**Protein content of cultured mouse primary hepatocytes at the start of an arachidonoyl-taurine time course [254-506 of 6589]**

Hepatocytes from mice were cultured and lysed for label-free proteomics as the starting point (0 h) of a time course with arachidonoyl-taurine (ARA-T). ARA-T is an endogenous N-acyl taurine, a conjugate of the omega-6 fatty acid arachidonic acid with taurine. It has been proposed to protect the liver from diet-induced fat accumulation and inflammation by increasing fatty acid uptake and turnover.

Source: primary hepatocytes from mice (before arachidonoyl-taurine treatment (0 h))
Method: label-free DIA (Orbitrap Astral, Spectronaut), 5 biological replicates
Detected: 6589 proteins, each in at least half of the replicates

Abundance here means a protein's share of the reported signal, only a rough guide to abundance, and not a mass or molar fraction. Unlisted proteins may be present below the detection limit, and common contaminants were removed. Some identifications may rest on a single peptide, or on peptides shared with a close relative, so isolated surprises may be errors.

Symbol,Accession,Amount (ppm)
Pccb,Q99MN9,770
Rrbp1,Q99PL5,760
Pipox,Q9D826,760
Dbi,P31786,760
Rpn2,Q9DBG6,760
Immt,Q8CAQ8,760
Ndufv2,Q9D6J6,750
Gpt2,Q8BGT5,740
Mdh1,P14152,740
Ndufs5,Q99LY9,730
Ndufb4,Q9CQC7,720
Mpc2,Q9D023,720
Macroh2a1,Q9QZQ8,720
Ncl,P09405,720
Fmo5,P97872,720
Ndufs3,Q9DCT2,720
Slc27a2,O35488,710
Fga,E9PV24,710
Chchd3,Q9CRB9,710
Acot13,Q9CQR4,700
Hba,P01942,700
Mmut,P16332,700
Ndufs6,P52503,700
Hibch,Q8QZS1,700
Slc25a22,Q9D6M3,690
Dhrs1,Q99L04,690
Rpl12,P35979,690
Ndufc2,Q9CQ54,680
Hnrnpk,P61979,680
Ctsz,Q9WUU7,680
Ces3b,Q8VCU1,680
Fmo3,P97501,670
Actn4,P57780,670
Sec61b,Q9CQS8,670
Reep6,Q9JM62,670
Cyp2c37,P56654,670
Rab7a,P51150,670
Ndufb5,Q9CQH3,670
Pdia5,Q921X9,660
Pecr,Q99MZ7,660
Ndufa10,Q99LC3,660
Apoe,P08226,660
Rgn,Q64374,650
Atp5mk,Q78IK2,650
Ugt2b34,Q8K154,650
Hnrnph1,O35737,650
Prkcsh,O08795,650
Chdh,Q8BJ64,640
Calm1/Calm2/Calm3,P0DP26,640
Acot3,Q9QYR7,630
Ppia,P17742,630
Aldh5a1,Q8BWF0,630
Acsl5,Q8JZR0,630
Ndufs4,Q9CXZ1,630
Atp5mg,Q9CPQ8,630
Cyp2a5,P20852,630
Ndufab1,Q9CR21,620
H2-K1,P01901,620
Ogdh,Q60597,610
Abcd3,P55096,610
C1qbp,O35658,610
Ssr4,Q62186,610
Gstm2,P15626,610
Apoa1,Q00623,610
Cox7c,P17665,600
Hnrnpm,Q9D0E1,600
Actg1,P63260,600
Baat,Q91X34,600
Trap1,Q9CQN1,590
Mtch2,Q791V5,590
Ndufa2,Q9CQ75,590
Hyou1,Q9JKR6,590
Ahcy,P50247,580
Ddx17,Q501J6,580
Ssr1,Q9CY50,580
B2m,P01887,580
Ndufa6,Q9CQZ5,570
Grn,P28798,570
Rpl6,P47911,570
Cltc,Q68FD5,570
Mccc1,Q99MR8,560
Ddt,O35215,560
Ndufa13,Q9ERS2,560
Hnrnpd,Q60668,560
Mpst,Q99J99,560
Selenbp2,Q63836,550
Cyp2c69,E9PXC3,550
Vapb,Q9QY76,550
Bckdha,P50136,550
Pdhb,Q9D051,550
Hsd17b8,P50171,540
Txn,P10639,540
Endog,O08600,540
Hmox1,P14901,530
Cyp2b10,P12791,530
Ldha,P06151,530
Ndufb9,Q9CQJ8,530
Idh1,O88844,530
Fxyd1,Q9Z239,530
Cyp2f2,P33267,530
Ndufb7,Q9CR61,530
Ganab,Q8BHN3,530
Vdac3,Q60931,520
Lman1,Q9D0F3,520
Aldh1l1,Q8R0Y6,520
Ca3,P16015,520
Timm8a1,Q9WVA2,520
Fbp1,Q9QXD6,510
Kcna10,B2RQA1,510
Rpsa,P14206,510
Gnmt,Q9QXF8,510
Mtarc1,Q9CW42,510
Lonp1,Q8CGK3,510
Ndufv1,Q91YT0,510
Ndufs2,Q91WD5,510
Fahd1,Q8R0F8,510
Acad11,Q80XL6,500
Slc25a20,Q9Z2Z6,500
Ndufa5,Q9CPP6,500
Tmt1b,Q9DD20,500
Gulo,P58710,500
Snu13,Q9D0T1,500
Phyh,O35386,500
Tecr,Q9CY27,490
Tf,Q921I1,490
Pdha1,P35486,490
Ebp,P70245,490
Vcp,Q01853,490
Gldc,Q91W43,480
Cyb5b,Q9CQX2,480
Dpp4,P28843,480
Gstm1,P10649,480
Rab11b,P46638,480
Fmo1,P50285,480
Nme2,Q01768,470
Tmem205,Q91XE8,470
Eno1,P17182,470
Abat,P61922,470
Acad8,Q9D7B6,470
Sfpq,Q8VIJ6,470
Slc25a11,Q9CR62,470
Cyp1a2,P00186,470
Lap3,Q9CPY7,470
Acox2,Q9QXD1,470
Vapa,Q9WV55,470
Acsm5,Q8BGA8,470
Hbb-bs,A8DUK4,470
Manf,Q9CXI5,460
Idh3a,Q9D6R2,460
Grpel1,Q99LP6,460
Msra,Q9D6Y7,460
Fkbp2,P45878,460
Atp5mj,P56379,450
Lmnb2,P21619,450
Ldhd,Q7TNG8,450
Adhfe1,Q8R0N6,450
Bckdhb,Q6P3A8,450
Plin2,P43883,450
Prodh,Q9WU79,440
Maoa,Q64133,440
Ptgr3,Q8BGC4,440
Fth1,P09528,440
Echdc2,Q3TLP5,440
Mccc2,Q3ULD5,440
Erp44,Q9D1Q6,440
Slc25a15,Q9WVD5,440
Nit2,Q9JHW2,430
Rplp0,P14869,430
Hnrnpab,Q99020,430
Prdx4,O08807,430
Cpt1a,P97742,430
Ddx5,Q61656,430
Ndufa7,Q9Z1P6,430
Naxe,Q8K4Z3,420
Tpp1,O89023,420
Comt,O88587,420
Ndufb3,Q9CQZ6,410
Gls2,Q571F8,410
Gstz1,Q9WVL0,410
Ndufb10,Q9DCS9,410
Gpd1,P13707,410
Psme3,P61290,410
Txn2,P97493,410
Hnrnpl,Q8R081,410
Hsd17b2,P51658,410
Pabpc1,P29341,410
Lactb2,Q99KR3,400
Srsf3,P84104,400
Snd1,Q78PY7,400
Sptan1,P16546,400
Atp5f1e,P56382,400
Sord,Q64442,400
Rdx,P26043,400
Fam162a,Q9D6U8,400
Cyp3a13,Q64464,400
Myl6,Q60605,400
Cnpy2,Q9QXT0,400
Tmed10,Q9D1D4,400
Mrpl12,Q9DB15,400
Myh9,Q8VDD5,390
Rmdn3,Q3UJU9,390
Pcbp1,P60335,390
H2-L,P01897,390
Phyhip,Q8K0S0,380
Fah,P35505,380
Rhoa,Q9QUI0,380
Cdc42,P60766,380
Crot,Q9DC50,380
Letm1,Q9Z2I0,370
Rpl11,Q9CXW4,370
Gcat,O88986,370
Keg1,Q9DCY0,370
Rpl4,Q9D8E6,370
Cyp2b9,P12790,370
Fus,P56959,370
Bcap31,Q61335,370
Nadk2,Q8C5H8,370
Kyat3,Q71RI9,360
Hagh,Q99KB8,360
Tomm70,Q9CZW5,360
Cyp3a11,Q64459,360
Akr1c6,P70694,360
Ndufb8,Q9D6J5,360
Cpox,P36552,360
Pm20d1,Q8C165,360
Ak4,Q9WUR9,350
Ptbp1,P17225,350
Hsd17b12,O70503,350
Rab1a,P62821,350
Slc10a1,O08705,350
Cyp3a44,Q9EQW4,350
Rpl23a,P62751,350
Cyp2c23,E9Q5K4,350
Rps20,P60867,350
Rps5,P97461,350
Eef1g,Q9D8N0,350
Hnrnpf,Q9Z2X1,350
Gc,P21614,350
Tmed9,Q99KF1,350
Lrpprc,Q6PB66,350
Tmt1a,Q8C6B0,340
Rps25,P62852,340
Clybl,Q8R4N0,340
Rpl27,P61358,340
Fech,P22315,340
Gng12,Q9DAS9,340
Ca5a,P23589,340
Atp2a2,O55143,340
Gstp1,P19157,340
Rpl13,P47963,340
Lman2,Q9DBH5,330
Rpl7a,P12970,330
Eppk1,Q8R0W0,330